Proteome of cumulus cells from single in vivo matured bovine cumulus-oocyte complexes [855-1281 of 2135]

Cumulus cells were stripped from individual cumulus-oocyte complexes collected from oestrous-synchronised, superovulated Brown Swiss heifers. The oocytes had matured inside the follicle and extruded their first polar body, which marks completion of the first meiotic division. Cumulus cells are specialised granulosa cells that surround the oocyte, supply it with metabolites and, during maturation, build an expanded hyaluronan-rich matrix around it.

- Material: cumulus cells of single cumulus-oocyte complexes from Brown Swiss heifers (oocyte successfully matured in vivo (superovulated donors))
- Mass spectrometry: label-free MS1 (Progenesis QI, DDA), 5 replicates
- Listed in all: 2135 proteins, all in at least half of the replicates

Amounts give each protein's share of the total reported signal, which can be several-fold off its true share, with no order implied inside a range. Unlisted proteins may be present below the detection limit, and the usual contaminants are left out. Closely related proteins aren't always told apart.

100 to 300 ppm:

| gene | description |
| --- | --- |
| ACSL4 | Uncharacterized protein |
| ACTR3 | Actin-related protein 3 |
| ANXA11 | Annexin A11 |
| CACYBP | Calcyclin-binding protein |
| CENPV | Uncharacterized protein |
| CLCC1 | Chloride channel CLIC-like protein 1 |
| COPE | Coatomer subunit epsilon |
| CTTN | Cortactin |
| DDX6 | Uncharacterized protein |
| DECR1 | Uncharacterized protein |
| DPM1 | Dolichol-phosphate mannosyltransferase subunit 1 |
| EFTUD2 | 116 kDa U5 small nuclear ribonucleoprotein component |
| EIF3C | Eukaryotic translation initiation factor 3 subunit C |
| EIF5 | Uncharacterized protein |
| FAM3C | Protein FAM3C |
| GBA1 | Lysosomal acid glucosylceramidase |
| GLUD1 | Glutamate dehydrogenase 1, mitochondrial |
| H1-3 | Histone H1.3 |
| HNRPDL | HNRPDL protein |
| IST1 | IST1 homolog |
| KIF5B | Uncharacterized protein |
| KTN1 | KTN1 protein |
| LDLR | Low-density lipoprotein receptor |
| LOC101903062 | Uncharacterized protein |
| MSN | Moesin |
| MTCH1 | MTCH1 protein |
| MTPN | Myotrophin |
| NAGA | Alpha-N-acetylgalactosaminidase |
| NDUFV2 | NADH dehydrogenase [ubiquinone] flavoprotein 2, mitochondrial |
| NMRAL1 | NmrA-like family domain-containing protein 1 |
| NOLC1 | Nucleolar and coiled-body phosphoprotein 1 |
| NOP58 | NOP58 protein |
| NPEPPS | Uncharacterized protein |
| NUMA1 | Uncharacterized protein |
| PRPS1 | Ribose-phosphate pyrophosphokinase 1 |
| PSMC5 | 26S proteasome regulatory subunit 8 |
| PSMD11 | 26S proteasome non-ATPase regulatory subunit 11 |
| RAB18 | Ras-related protein Rab-18 |
| RBBP4 | Histone-binding protein RBBP4 |
| RER1 | Protein RER1 |
| RPL10A | Large ribosomal subunit protein uL1 |
| RPLP1 | Large ribosomal subunit protein P1 |
| RPS15A | Small ribosomal subunit protein uS8 |
| SEC24C | Uncharacterized protein |
| SEL1L | Uncharacterized protein |
| SERPIND1 | SERPIND1 protein |
| SF3B2 | SF3B2 protein |
| SIL1 | Nucleotide exchange factor SIL1 |
| SRRM2 | Uncharacterized protein |
| STRAP | Serine-threonine kinase receptor-associated protein |
| TFAM | Transcription factor A, mitochondrial |
| TOP1 | Uncharacterized protein |
| TRAP1 | Heat shock protein 75 kDa, mitochondrial |
| UQCRB | Cytochrome b-c1 complex subunit 7 |

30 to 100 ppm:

| symbol | name |
| --- | --- |
| A6QLT9 | AlaRS |
| AAK1 | AP2-associated protein kinase 1 |
| ABHD14B | Putative protein-lysine deacylase ABHD14B |
| ACAA1 | Acetyl-Coenzyme A acyltransferase 1 |
| ACAA2 | 3-ketoacyl-CoA thiolase, mitochondrial |
| ACAT2 | Acetyl-Coenzyme A acetyltransferase 2 |
| ACSF2 | Medium-chain acyl-CoA ligase ACSF2, mitochondrial |
| ACTL6A | ACTL6A protein |
| AKAP2 | Paralemmin 2 |
| ALDH6A1 | Methylmalonate-semialdehyde/malonate-semialdehyde dehydrogenase [acylating], mitochondrial |
| ALDH9A1 | 4-trimethylaminobutyraldehyde dehydrogenase |
| AMACR | Uncharacterized protein |
| ANP32E | Acidic (Leucine-rich) nuclear phosphoprotein 32 family, member E |
| ANXA7 | Annexin A7 |
| AP1B1 | Uncharacterized protein |
| API5 | Uncharacterized protein |
| APRT | Adenine phosphoribosyltransferase |
| ARGLU1 | Arginine and glutamate-rich protein 1 |
| ARL3 | ADP-ribosylation factor-like protein 3 |
| ARPC2 | Actin-related protein 2/3 complex subunit 2 |
| ARPC3 | Actin-related protein 2/3 complex subunit 3 |
| ARPC4 | Actin-related protein 2/3 complex subunit 4 |
| ARPC5 | Actin-related protein 2/3 complex subunit 5 |
| ASRGL1 | Isoaspartyl peptidase/L-asparaginase |
| ATAD3 | ATPase family AAA domain-containing protein 3 |
| ATL3 | ATL3 protein |
| ATOX1 | Copper transport protein ATOX1 |
| ATP1B3 | Sodium/potassium-transporting ATPase subunit beta-3 |
| ATP5PF | ATP synthase peripheral stalk subunit F6, mitochondrial |
| ATP6V0A1 | V-type proton ATPase 116 kDa subunit a 1 |
| ATP6V1C1 | V-type proton ATPase subunit C 1 |
| ATXN2L | Uncharacterized protein |
| B3GAT3 | Beta-1,3-glucuronyltransferase 3 (Glucuronosyltransferase I) |
| BTF3L4 | Transcription factor BTF3 homolog 4 |
| BZW1 | Uncharacterized protein |
| C1QTNF1 | C1QTNF1 protein |
| C3H1orf123 | CXXC motif containing zinc binding protein |
| C4 | Complement C4 |
| CAV1 | Caveolin-1 |
| CBX1 | Uncharacterized protein |
| CCDC124 | Coiled-coil domain-containing protein 124 |
| CCDC167 | Coiled-coil domain-containing protein 167 |
| CCDC47 | PAT complex subunit CCDC47 |
| CD81 | CD81 antigen |
| CD9 | CD9 antigen |
| CDH2 | Cadherin-2 |
| CFH | Complement factor H |
| CFL2 | Cofilin-2 |
| CHP1 | Calcineurin B homologous protein 1 |
| CIAPIN1 | Anamorsin |
| CISD2 | CDGSH iron-sulfur domain-containing protein 2 |
| CLPP | ATP-dependent Clp protease proteolytic subunit, mitochondrial |
| CLU | Clusterin |
| CNDP2 | Cytosolic non-specific dipeptidase |
| CNP | 2',3'-cyclic-nucleotide 3'-phosphodiesterase |
| COL4A2 | Collagen alpha-2(IV) chain |
| COL6A1 | Uncharacterized protein |
| COPS4 | COP9 signalosome complex subunit 4 |
| COPS8 | COPS8 protein |
| COPZ1 | Coatomer subunit zeta-1 |
| COX5A | Cytochrome c oxidase subunit 5A, mitochondrial |
| CP | Uncharacterized protein |
| CRKL | Uncharacterized protein |
| CSDA | CSDA protein |
| CSE1L | Exportin-2 |
| CSRP1 | Cysteine and glycine-rich protein 1 |
| CTBP1 | C-terminal binding protein 1 |
| CTNNB1 | Catenin beta-1 |
| CTSL/CTSV | Procathepsin L |
| DDAH1 | N(G),N(G)-dimethylarginine dimethylaminohydrolase 1 |
| DDB1 | DNA damage-binding protein 1 |
| DDX39 | DEAD (Asp-Glu-Ala-Asp) box polypeptide 39 isoform 1 |
| DHFR | Dihydrofolate reductase |
| DHRS1 | Dehydrogenase/reductase (SDR family) member 1 |
| DNAJA3 | DnaJ (Hsp40) homolog, subfamily A, member 3 |
| DNAJC10 | DNAJC10 protein |
| DNAJC3 | DnaJ homolog subfamily C member 3 |
| DPP3 | Uncharacterized protein |
| DTYMK | Uncharacterized protein |
| DYNC1I2 | Cytoplasmic dynein 1 intermediate chain 2 |
| DYNC1LI1 | Dynein, cytoplasmic 1, light intermediate chain 1 |
| DYNC1LI2 | Uncharacterized protein |
| ECE1 | Endothelin-converting enzyme 1 |
| ECH1 | ECH1 protein |
| ECM1 | ECM1 protein |
| EDF1 | Endothelial differentiation-related factor 1 |
| EIF2A | Eukaryotic translation initiation factor 2 subunit 1 |
| EIF2S2 | Eukaryotic translation initiation factor 2 subunit 2 |
| EIF3E | Eukaryotic translation initiation factor 3 subunit E |
| EIF3G | Eukaryotic translation initiation factor 3 subunit G |
| EIF3H | Eukaryotic translation initiation factor 3 subunit H |
| EIF3I | Eukaryotic translation initiation factor 3 subunit I |
| EIF4E | Eukaryotic translation initiation factor 4E |
| EIF4G1 | Uncharacterized protein |
| EIF6 | Eukaryotic translation initiation factor 6 |
| EMC1 | Uncharacterized protein |
| EMC2 | ER membrane protein complex subunit 2 |
| EMC4 | ER membrane protein complex subunit 4 |
| EML4 | Uncharacterized protein |
| EREG | Uncharacterized protein |
| ERGIC1 | Uncharacterized protein |
| ERLEC1 | Uncharacterized protein |
| ESD | S-formylglutathione hydrolase |
| ETFDH | Electron transfer flavoprotein-ubiquinone oxidoreductase, mitochondrial |
| EWSR1 | EWSR1 protein |
| F10 | Coagulation factor X |
| F1N0W3 | Large ribosomal subunit protein uL22 |
| FABP5 | Fatty acid-binding protein 5 |
| FAHD2B/FAHD2A | Oxaloacetate tautomerase FAHD2B, mitochondrial |
| FAM120A | Constitutive coactivator of PPAR-gamma-like protein 1 |
| FARSA | FARSA protein |
| FARSB | FARSB protein |
| fdft1 | FDFT1 protein |
| FIS1 | Mitochondrial fission 1 protein |
| FKBP10 | Peptidyl-prolyl cis-trans isomerase FKBP10 |
| FKBP11 | Peptidyl-prolyl cis-trans isomerase FKBP11 |
| FKBP8 | Uncharacterized protein |
| FMR1 | Uncharacterized protein |
| FNDC3B | Uncharacterized protein |
| FXR1 | RNA-binding protein FXR1 |
| G3BP2 | GTPase activating protein (SH3 domain) binding protein 2 |
| G5E6Q3 | Uncharacterized protein |
| GALK1 | Galactokinase |
| GARS | GARS protein |
| GBE1 | Uncharacterized protein |
| GC | Vitamin D-binding protein |
| GET3 | ATPase GET3 |
| GLS | Glutaminase |
| GNA11 | Guanine nucleotide-binding protein subunit alpha-11 |
| GNAQ | Uncharacterized protein |
| GNS | N-acetylglucosamine-6-sulfatase |
| GOLPH3 | Golgi phosphoprotein 3 (Coat-protein) |
| GORASP2 | Uncharacterized protein |
| GOT1 | Aspartate aminotransferase, cytoplasmic |
| GPAT4 | Glycerol-3-phosphate acyltransferase 4 |
| GPR50 | Uncharacterized protein |
| GRPEL1 | GrpE protein homolog 1, mitochondrial |
| GSTM2 | GSTM2 protein |
| GSTO1 | Glutathione S-transferase omega 1 |
| H1-2 | Histone H1.2 |
| HACD3 | Very-long-chain (3R)-3-hydroxyacyl-CoA dehydratase 3 |
| HADH | Uncharacterized protein |
| HAPLN3 | Uncharacterized protein |
| HDAC1 | Histone deacetylase 1 |
| HEXB | Beta-hexosaminidase |
| HM13 | Uncharacterized protein |
| HMOX2 | Heme oxygenase (Decycling) 2 |
| HNRNPA0 | Uncharacterized protein |
| HNRNPUL1 | HNRNPUL1 protein |
| HPX | Hemopexin |
| HSD3B | 3 beta-hydroxysteroid dehydrogenase/Delta 5-->4-isomerase |
| HSPH1 | Heat shock protein 105 kDa |
| IDH2 | Isocitrate dehydrogenase [NADP], mitochondrial |
| IDH3B | Isocitrate dehydrogenase [NAD] subunit beta, mitochondrial |
| IDI1 | Isopentenyl-diphosphate Delta-isomerase 1 |
| IGSF3 | Uncharacterized protein |
| IL33 | Interleukin 33 |
| IMPDH2 | Inosine-5'-monophosphate dehydrogenase 2 |
| IPO5 | Uncharacterized protein |
| IPO7 | Uncharacterized protein |
| IQGAP1 | Uncharacterized protein |
| ITGB3 | Integrin beta |
| ITGB5 | Integrin beta-5 |
| ITIH4 | Inter-alpha-trypsin inhibitor heavy chain H4 |
| KDELC1 | KDEL (Lys-Asp-Glu-Leu) containing 1 |
| KNG1/KNG2 | Kininogen-1 |
| LACTB | Serine beta-lactamase-like protein LACTB, mitochondrial |
| LANCL1 | Glutathione S-transferase LANCL1 |
| LARP1 | Uncharacterized protein |
| LASP1 | LIM and SH3 domain protein 1 |
| LEMD2 | Uncharacterized protein |
| LMF2 | Lipase maturation factor 2 |
| LOC101903955 | ribose-phosphate diphosphokinase |
| LOC539818 | Dolichyl-diphosphooligosaccharide--protein glycosyltransferase subunit 1 |
| LTBP1 | Uncharacterized protein |
| LUC7L2 | Uncharacterized protein |
| LUC7L3 | Luc7-like protein 3 |
| MACROD1 | ADP-ribose glycohydrolase MACROD1 |
| MAGOHB/MAGOH | Protein mago nashi homolog 2 |
| MAN2A1 | Uncharacterized protein |
| MAP1B | Uncharacterized protein |
| MAP7D2 | Uncharacterized protein |
| MARS1 | Methionine--tRNA ligase, cytoplasmic |
| MAT1A | S-adenosylmethionine synthase isoform type-1 |
| MCCC1 | Uncharacterized protein |
| MIA3 | Transport and Golgi organization protein 1 homolog |
| MIX23 | Protein MIX23 |
| MMGT1 | Membrane magnesium transporter 1 |
| MOV10 | Putative helicase MOV-10 |
| MPDU1 | Mannose-P-dolichol utilization defect 1 |
| MRC2 | Uncharacterized protein |
| MTCH2 | Mitochondrial carrier homolog 2 |
| MVP | Major vault protein |
| MYH9 | Uncharacterized protein |
| MYL12B/MYL9 | Myosin regulatory light chain 12B |
| MYO6 | Unconventional myosin-VI |
| NANS | N-acetylneuraminic acid synthase |
| NARS | Asparagine--tRNA ligase, cytoplasmic |
| NASP | Nuclear autoantigenic sperm protein |
| NCLN | Nicalin |
| NDRG1 | Protein NDRG1 |
| NDRG2 | Protein NDRG2 |
| NDUFA10 | NADH dehydrogenase [ubiquinone] 1 alpha subcomplex subunit 10, mitochondrial |
| NDUFA13 | NADH dehydrogenase [ubiquinone] 1 alpha subcomplex subunit 13 |
| NDUFA6 | NADH dehydrogenase [ubiquinone] 1 alpha subcomplex subunit 6 |
| NDUFA8 | NADH dehydrogenase [ubiquinone] 1 alpha subcomplex subunit 8 |
| NDUFA9 | NADH dehydrogenase [ubiquinone] 1 alpha subcomplex subunit 9, mitochondrial |
| NDUFB10 | NADH dehydrogenase [ubiquinone] 1 beta subcomplex subunit 10 |
| NDUFB4 | NADH dehydrogenase [ubiquinone] 1 beta subcomplex subunit 4 |
| NDUFB8 | NADH dehydrogenase [ubiquinone] 1 beta subcomplex subunit 8, mitochondrial |
| NDUFC2 | NADH dehydrogenase [ubiquinone] 1 subunit C2 |
| NDUFS3 | NADH dehydrogenase [ubiquinone] iron-sulfur protein 3, mitochondrial |
| NDUFV1 | NADH dehydrogenase [ubiquinone] flavoprotein 1, mitochondrial |
| NDUFV3 | NADH dehydrogenase [ubiquinone] flavoprotein 3, mitochondrial |
| NENF | Neudesin |
| NIPSNAP1 | Uncharacterized protein |
| NME1-2 | Nucleoside diphosphate kinase A 2 |
| NME3 | Nucleoside diphosphate kinase |
| NT5DC2 | Uncharacterized protein |
| NUP93 | Nuclear pore complex protein Nup93 |
| Ociad1 | OCIA domain-containing protein 1 |
| OGDH | 2-oxoglutarate dehydrogenase complex component E1 |
| OPA1 | Uncharacterized protein |
| OS9 | Protein OS-9 |
| P46201 | Uterine milk protein |
| p97bcnt2 | Bucentaur-2 |
| PAFAH1B2P68402 | Platelet-activating factor acetylhydrolase IB subunit alpha2 |
| PAPSS1 | 3'-phosphoadenosine 5'-phosphosulfate synthase 1 |
| PCNP | PEST proteolytic signal-containing nuclear protein |
| PDCD6IP | Uncharacterized protein |
| PDHB | Pyruvate dehydrogenase E1 component subunit beta, mitochondrial |
| PFDN1 | Prefoldin subunit 1 |
| PFDN2 | Prefoldin subunit 2 |
| PGAM5 | Uncharacterized protein |
| PIN1 | Peptidyl-prolyl cis-trans isomerase NIMA-interacting 1 |
| PITRM1 | Uncharacterized protein |
| PKP1 | Plakophilin-1 |
| PLBD2 | Putative phospholipase B-like 2 |
| PLD3 | 5'-3' exonuclease PLD3 |
| PLG | Plasminogen |
| PLIN2 | Perilipin-2 |
| POFUT2 | Uncharacterized protein |
| POGLUT1 | Protein O-glucosyltransferase 1 |
| PPA1 | Inorganic pyrophosphatase |
| PPA2 | Pyrophosphatase (Inorganic) 2 |
| PPME1 | Protein phosphatase methylesterase 1 |
| PPP1CA | Serine/threonine-protein phosphatase PP1-alpha catalytic subunit |
| PPP1CB | Serine/threonine-protein phosphatase PP1-beta catalytic subunit |
| PPP1R7 | Protein phosphatase 1 regulatory subunit 7 |
| PRKAR2A | cAMP-dependent protein kinase type II-alpha regulatory subunit |
| PRPF8 | PRPF8 protein |
| PSMA2 | Proteasome subunit alpha type-2 |
| PSMB2 | Proteasome subunit beta type-2 |
| PSMC3 | Proteasome 26S ATPase subunit 3 |
| PSMC4 | 26S proteasome regulatory subunit 6B |
| PSMD14 | Proteasome (Prosome, macropain) 26S subunit, non-ATPase, 14 |
| PSMD3 | 26S proteasome non-ATPase regulatory subunit 3 |
| PSMD6 | 26S proteasome non-ATPase regulatory subunit 6 |
| PSMD7 | 26S proteasome non-ATPase regulatory subunit 7 |
| PSMD8 | 26S proteasome non-ATPase regulatory subunit 8 |
| PSMD9 | 26S proteasome non-ATPase regulatory subunit 9 |
| PSME2 | Proteasome activator complex subunit 2 |
| PSPC1 | Paraspeckle component 1 |
| PURB | Uncharacterized protein |
| PYCR1 | Pyrroline-5-carboxylate reductase 1, mitochondrial |
| PYCR3 | Pyrroline-5-carboxylate reductase 3 |
| Q28194 | Thrombospondin-1 |
| Q2KIU3 | Protein HP-25 homolog 2 |
| Q9TS85 | Histidine-rich glycoprotein |
| QARS1 | Glutamine--tRNA ligase |
| RAB10 | RAB10 protein |
| RAB2A | RAB2A, member RAS oncogene family |
| RAB5A | Ras-related protein Rab-5A |
| RAB5B | Uncharacterized protein |
| RAD23B | UV excision repair protein RAD23 homolog B |
| RALA | Ras related v-ral simian leukemia viral oncogene homolog A |
| RAP1B | Ras-related protein Rap-1b |
| RBM4 | RNA-binding protein 4 |
| RBM8A | RNA-binding protein 8A |
| RBP4 | RBP4 protein |
| RCC1 | RCC1 protein |
| ROR2 | Tyrosine-protein kinase transmembrane receptor |
| RPA1 | Replication protein A1, 70kDa |
| RPL9 | Large ribosomal subunit protein uL6 |
| RPS15 | Small ribosomal subunit protein uS19 |
| RTN3 | Reticulon-3 |
| SAE1 | SUMO-activating enzyme subunit 1 |
| SARS1 | Serine--tRNA ligase, cytoplasmic |
| SCAMP2 | SCAMP2 protein |
| SCAMP3 | Secretory carrier-associated membrane protein 3 |
| SCARB1 | Scavenger receptor class B member 1 |
| SCFD1 | Uncharacterized protein |
| SCP2 | Sterol carrier protein 2 |
| SCYE1 | Small inducible cytokine subfamily E, member 1 (Endothelial monocyte-activating) |
| SDC4 | Syndecan |
| SDHB | Succinate dehydrogenase [ubiquinone] iron-sulfur subunit, mitochondrial |
| SEC23IP | Uncharacterized protein |
| SEC31A | Uncharacterized protein |
| SEPTIN11/SEPTIN8/SEPTIN6 | Septin-11 |
| SEPTIN7 | Septin-7 |
| SERPINB8 | Serpin B8 |
| SERPINC1 | Antithrombin-III |
| SERPINF2 | Alpha-2-antiplasmin |
| SF1 | Splicing factor 1 |
| SF3A3 | Splicing factor 3a, subunit 3 |
| SFXN1 | Sideroflexin-1 |
| SKP1 | S-phase kinase-associated protein 1 |
| SLC25A24 | Mitochondrial adenyl nucleotide antiporter SLC25A24 |
| SLC25A5/SLC25A31 | ADP/ATP translocase 2 |
| SLC39A14 | Metal cation symporter ZIP14 |
| SLC3A2 | SLC3A2 protein |
| SMARCA1 | Uncharacterized protein |
| SMARCC2 | Uncharacterized protein |
| SMC1A | Structural maintenance of chromosomes protein 1A |
| SNRNP70 | U1 small nuclear ribonucleoprotein 70 kDa |
| SNRPA | U1 small nuclear ribonucleoprotein A |
| SNRPB2 | Uncharacterized protein |
| SNX2 | Sorting nexin-2 |
| SOAT1 | O-acyltransferase |
| SOD2 | Superoxide dismutase [Mn], mitochondrial |
| SPCS1 | Signal peptidase complex subunit 1 |
| SPTAN1 | Uncharacterized protein |
| SPTBN1 | Uncharacterized protein |
| SRGN | Uncharacterized protein |
| SRP68 | Signal recognition particle subunit SRP68 |
| SRRT | Serrate RNA effector molecule homolog |
| SSBP1 | Single-stranded DNA-binding protein, mitochondrial |
| STC1 | Stanniocalcin-1 |
| STX5 | Syntaxin-5 |
| STX7 | Syntaxin-7 |
| SUGT1 | Protein SGT1 homolog |
| SUPT16H | Uncharacterized protein |
| TAPBP | TAP binding protein (Tapasin) |
| TARDBP | Uncharacterized protein |
| TARS1 | Threonine--tRNA ligase 1, cytoplasmic |
| TBCB | Tubulin-folding cofactor B |
| TBL2 | Transducin (Beta)-like 2 |
| TECR | Very-long-chain enoyl-CoA reductase |
| TIA1 | TIA1 cytotoxic granule-associated RNA binding protein |
| TIMM50 | Mitochondrial import inner membrane translocase subunit TIM50 |
| TLN1 | Uncharacterized protein |
| TM9SF4 | Transmembrane 9 superfamily member 4 |
| TMA7 | Translation machinery-associated protein 7 |
| TMED1 | Transmembrane emp24 domain-containing protein 1 |
| TMEM167A | Protein kish-A |
| TOMM22 | Mitochondrial import receptor subunit TOM22 homolog |
| TOP2B | DNA topoisomerase 2 |
| TOR1AIP2 | TOR1AIP2 protein |
| TP53BP1 | Uncharacterized protein |
| TPD52 | Tumor protein D52 |
| TPP1 | Tripeptidyl-peptidase 1 |
| TPR | Uncharacterized protein |
| TRA2A | Transformer 2 alpha homolog (Drosophila) |
| TSTA3 | Tissue specific transplantation antigen P35B |
| TUBB6 | Tubulin beta-6 chain |
| U2AF1 | Splicing factor U2AF 35 kDa subunit |
| U2AF2 | U2 small nuclear RNA auxiliary factor 2 |
| UBAP2L | Ubiquitin associated protein 2-like |
| UBE2K | Ubiquitin-conjugating enzyme E2 K |
| UBE2M | NEDD8-conjugating enzyme Ubc12 |
| UGGT2 | Uncharacterized protein |
| USP14 | Ubiquitin carboxyl-terminal hydrolase 14 |
| USP5 | Ubiquitin carboxyl-terminal hydrolase |
| VARS | Valine--tRNA ligase |
| VBP1 | Prefoldin subunit 3 |
| VPS26A | Vacuolar protein sorting-associated protein 26A |
| VPS35 | Vacuolar protein sorting-associated protein 35 |
| XPO1 | Uncharacterized protein |
| YIPF5 | Protein YIPF5 |
| ZNF207 | Uncharacterized protein |
| ZNF428 | Uncharacterized protein |
| ZNF512 | Zinc finger protein 512 |
| ZNF638 | Uncharacterized protein |